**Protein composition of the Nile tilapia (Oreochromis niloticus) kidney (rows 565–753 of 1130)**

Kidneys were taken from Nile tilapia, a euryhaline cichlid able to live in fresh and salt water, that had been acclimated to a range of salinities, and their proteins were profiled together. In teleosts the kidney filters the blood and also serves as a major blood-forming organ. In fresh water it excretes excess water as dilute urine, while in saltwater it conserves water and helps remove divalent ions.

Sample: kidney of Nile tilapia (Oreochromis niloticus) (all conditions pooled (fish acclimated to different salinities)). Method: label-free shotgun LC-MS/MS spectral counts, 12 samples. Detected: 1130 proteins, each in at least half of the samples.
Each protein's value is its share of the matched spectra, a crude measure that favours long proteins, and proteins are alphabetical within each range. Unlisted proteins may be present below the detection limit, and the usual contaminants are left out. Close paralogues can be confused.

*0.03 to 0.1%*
symbol,protein_name
AADAT,Aminoadipate aminotransferase
AMT,Aminomethyltransferase
c9,MACPF domain-containing protein
CCT8,T-complex protein 1 subunit theta
DDAH1,Dimethylarginine dimethylaminohydrolase 1
eci2,ACB domain-containing protein
eif4a2,RNA helicase
gpx4a,Glutathione peroxidase 4b
hao2,FMN hydroxy acid dehydrogenase domain-containing protein
HDGF,PWWP domain-containing protein
HMGB2,High mobility group box 2a
hnmt,Uncharacterized protein
hpgd,15-hydroxyprostaglandin dehydrogenase [NAD(+)]
lama5,Uncharacterized protein
LOC100691912,Small ribosomal subunit protein eS17
LOC100691978,Proteasome subunit alpha type
LOC100694258,NADH-cytochrome b5 reductase
LOC100699761,Ependymin
LOC100700535,Annexin
LOC100701305,Methyltransf_11 domain-containing protein
LOC100702702,VIT domain-containing protein
LOC100702976,Glutaredoxin domain-containing protein
LOC100704824,Fe2OG dioxygenase domain-containing protein
LOC100705042,Uncharacterized protein
LOC100705280,Uncharacterized protein
LOC100709534,EF-hand domain-containing protein
LOC100712084,"Succinate dehydrogenase [ubiquinone] iron-sulfur subunit, mitochondrial"
LOC109195105,SERPIN domain-containing protein
PGM2,Phosphoglucomutase 2
pnpo,Uncharacterized protein
ppp2r1b,"Protein phosphatase 2, regulatory subunit A, beta a"
rars,"Arginine--tRNA ligase, cytoplasmic"
RIDA,Uncharacterized protein
rpl30,Ribosomal_L7Ae domain-containing protein
rpl7,Uncharacterized protein
SLC3A1,"Solute carrier family 3 (amino acid transporter heavy chain), member 1"
transferrin,Transferrin
vdac1,Non-selective voltage-gated ion channel VDAC1

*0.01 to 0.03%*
gene,protein
ABCD3,"ATP-binding cassette, sub-family D (ALD), member 3a"
acbd7,Carn_acyltransf domain-containing protein
acp1,LMWPc domain-containing protein
acta2,"Actin, alpha 2, smooth muscle, aorta"
actr2,Actin-related protein 2
agmat,Agmatinase (putative)
AKR7L,"Aldo-keto reductase family 7, member A3 (aflatoxin aldehyde reductase)"
aldh9a1b,"Aldehyde dehydrogenase 9 family, member A1b"
ANP32B,"Acidic (leucine-rich) nuclear phosphoprotein 32 family, member B"
anxa5b,Annexin
APOH,Uncharacterized protein
arf1,ADP-ribosylation factor
ATP1A1,Sodium/potassium-transporting ATPase subunit alpha
bphl,AB hydrolase-1 domain-containing protein
BSG,Basigin
cct3,T-complex protein 1 subunit gamma
cdc42,Uncharacterized protein
cdh1,Cadherin-1
cnn1,Calponin
coro1c,Coronin
cpped1,Metallophos domain-containing protein
dab2,PID domain-containing protein
decr2,Uncharacterized protein
DHRS1,Dehydrogenase/reductase (SDR family) member 1
dmgdh,"Dimethylglycine dehydrogenase, mitochondrial"
dpp3,Dipeptidyl peptidase 3
f2,Prothrombin
FBLL1,Fibrillarin
fdxr,"NADPH:adrenodoxin oxidoreductase, mitochondrial"
glrx3,Uncharacterized protein
gsta,Glutathione S-transferase
GSTO1,Uncharacterized protein
HMGB1,Uncharacterized protein
hspa4,Heat shock protein 4b
I3IVB6,Uncharacterized protein
I3IYM4,Serine and arginine rich splicing factor 7a
I3J3L5,Dimethylaniline monooxygenase
I3J6Z6,ATP synthase membrane subunit ea
I3J7R4,Testis derived transcript (3 LIM domains)
I3J9X2,Uncharacterized protein
I3K2S9,Ribosomal protein L31
I3K407,UDP-glucuronosyltransferase
I3K6Q7,AP complex subunit beta
I3KCW5,
I3KN15,H15 domain-containing protein
I3KSH1,Leukocyte cell-derived chemotaxin 2 like
I3KTE9,Eukaryotic translation initiation factor 4Bb
idh3g,Isocitrate dehydrogenase
KTN1,Kinectin 1
KYNU,Kynureninase
LACTB,"Lactamase, beta"
lars,"Leucine--tRNA ligase, cytoplasmic"
lgals3a,Galectin
LOC100689743,Protein AMBP
LOC100689964,Uncharacterized protein
LOC100690242,Aminotran_1_2 domain-containing protein
LOC100691336,ADF-H domain-containing protein
LOC100691504,Peptidase A1 domain-containing protein
LOC100691871,Isocitrate dehydrogenase
LOC100691917,"Complement component c3a, duplicate 5"
LOC100692041,Cytochrome c domain-containing protein
LOC100693418,Cytidine deaminase
LOC100694156,Cysteine and glycine-rich protein 1
LOC100696975,SET nuclear proto-oncogene
LOC100697142,Uncharacterized protein
LOC100697834,Flavin-containing monooxygenase
LOC100698949,"Medium-chain acyl-CoA ligase ACSF2, mitochondrial"
LOC100699121,Cytochrome P450
LOC100699159,ACB domain-containing protein
LOC100699359,HABP4_PAI-RBP1 domain-containing protein
LOC100699477,Sodium/potassium-transporting ATPase subunit alpha
LOC100699612,Alpha-2-macroglobulin
LOC100699974,Uncharacterized protein
LOC100700117,Profilin
LOC100700843,Si:dkey-180p18.9
LOC100701093,RPN13_C domain-containing protein
LOC100701251,A2M domain-containing protein
LOC100702903,Uncharacterized protein
LOC100703354,NADPH--cytochrome P450 reductase
LOC100703964,Cytochrome c oxidase subunit 4
LOC100704245,Actin beta
LOC100706048,IU_nuc_hydro domain-containing protein
LOC100706186,calpain-2
LOC100707162,GST N-terminal domain-containing protein
LOC100707722,Cytochrome P450 2F2
LOC100707990,C3/C5 convertase
LOC100708292,Beta-glucuronidase
LOC100708849,SRCR domain-containing protein
LOC100708998,UBIQUITIN_CONJUGAT_2 domain-containing protein
LOC100709803,AMP-binding domain-containing protein
LOC100709896,Sidoreflexin
LOC100710281,Serine/threonine-protein phosphatase
LOC100710668,H(+)-transporting two-sector ATPase
LOC100710693,Complement factor H
LOC100710883,FERM domain-containing protein
LOC100711208,Peptidase_M24 domain-containing protein
LOC100711277,Mitochondrial carnitine/acylcarnitine carrier protein
LOC100711310,Basement membrane-specific heparan sulfate proteoglycan core protein
LOC100711659,Amidohydro-rel domain-containing protein
LOC100711732,Plastin 1 (I isoform)
LOC100711948,Actin related protein 3
LOC100712456,Sulfate anion transporter 1
mars,Uncharacterized protein
mavs,CARD_2 domain-containing protein
msp,Putative male specific protein
NCCRP-1,Non-specific cytotoxic cell receptor protein 1
ndufa7,Uncharacterized protein
NDUFB9,NADH:ubiquinone oxidoreductase subunit B9
NDUFS2,NADH:ubiquinone oxidoreductase core subunit S2
npm1a,Nucleophosmin 1a
pck1,Uncharacterized protein
pcmtl,Protein-L-isoaspartate O-methyltransferase
pfkl,ATP-dependent 6-phosphofructokinase
phyhd1,Uncharacterized protein
pin1,Peptidyl-prolyl cis-trans isomerase
psma2,Proteasome subunit alpha type
psma8,Proteasome subunit alpha type
psmc2,AAA domain-containing protein
PSMD4,"Proteasome 26S subunit, non-ATPase 4a"
ptgdsl1,Putative prostaglandin D synthase
qars,Uncharacterized protein
RPL11,Ribosomal protein L11
rpl14,Ribosomal_L14e domain-containing protein
rpl18,Large ribosomal subunit protein eL18
rpl21,Uncharacterized protein
rpl23a,Ribosomal_L23eN domain-containing protein
rps11,Ribosomal_S17_N domain-containing protein
RPS15,Ribosomal protein S15
rps18,Uncharacterized protein
rps21,40S ribosomal protein S21
RPS6KA1,Ribosomal protein S6 kinase
RPS7,40S ribosomal protein S7
rps8,40S ribosomal protein S8
s100a10b,Protein S100
SERPINC1,"Serpin peptidase inhibitor, clade C (antithrombin), member 1"
shbg,LAM_G_DOMAIN domain-containing protein
si:dkey-103j14.5,Si:dkey-103j14.5
sirt5,"NAD-dependent protein deacylase sirtuin-5, mitochondrial"
spr,Uncharacterized protein
st13,TPR_REGION domain-containing protein
TPM4,Uncharacterized protein
tpt1,TCTP domain-containing protein
twf1,Uncharacterized protein
ube2l3,UBIQUITIN_CONJUGAT_2 domain-containing protein
UPP1,Uridine phosphorylase
UQCRB,Cytochrome b-c1 complex subunit 7
usp5,Ubiquitin carboxyl-terminal hydrolase
XP_019207792.2,tubulin alpha-1A chain isoform X2
YWHAE,14_3_3 domain-containing protein
ZADH2,Zinc binding alcohol dehydrogenase domain containing 2
zgc:172121,Zgc:172121